Title: Pseudomonas aeruginosa napA (Periplasmic nitrate reductase)

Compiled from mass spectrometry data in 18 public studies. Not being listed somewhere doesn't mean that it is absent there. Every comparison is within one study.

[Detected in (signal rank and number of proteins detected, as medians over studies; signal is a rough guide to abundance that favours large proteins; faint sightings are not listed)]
  pellicle biofilm [rank 120 of 1800 (1 study)]
  cultured cells [rank 630 of 2800 (13 studies, middle half 440 to 1200)]
  cultured cells (Pseudomonas aeruginosa with Pseudomonas phage WCHPA-P1) [rank 1700 of 3400 (1 study)]
  cultured cells (Pseudomonas aeruginosa with Pseudomonas phage phiKZ) [rank 1700 of 3000 (2 studies, 1500 to 1900)]

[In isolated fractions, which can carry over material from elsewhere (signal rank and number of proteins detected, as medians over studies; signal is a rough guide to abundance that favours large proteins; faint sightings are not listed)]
  cultured cells, cell surface [rank 170 of 930 (1 study)]
  cultured cells, membranes [rank 460 of 3600 (1 study)]

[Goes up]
  hydrogen peroxide (2 h) vs untreated 2 h control — Pseudomonas aeruginosa clinical isolate LESB58 grown in cation-adjusted Mueller-Hinton broth — 2.9× (n=4)

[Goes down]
  10 µM calprotectin vs untreated — Pseudomonas aeruginosa PA14 cells grown in metal-replete chemically defined medium — 5.4× (n=5)
  oxaborole-resistant mutant 10 vs wild type — Pseudomonas aeruginosa cultured in LB medium to early stationary phase — 1.9× (n=4)
  oxaborole-resistant mutant 11 vs wild type — Pseudomonas aeruginosa cultured in LB medium to early stationary phase — 1.7× (n=4)
  nutrient-replete growth vs 48 h nitrogen starvation — Pseudomonas aeruginosa UCBPP-PA14 cells in MOPS minimal medium — 12× (n=4)